## cetn4 (Centrin 4), Danio rerio [F1R789]

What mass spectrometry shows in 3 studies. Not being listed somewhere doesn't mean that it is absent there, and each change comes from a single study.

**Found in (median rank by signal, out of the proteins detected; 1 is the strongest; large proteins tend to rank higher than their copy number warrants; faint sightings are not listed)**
- sperm	rank 1300 of 4700 (1 study)
- larva	rank 2800 of 6000 (1 study)
- larval trunk	rank 4800 of 6800 (1 study)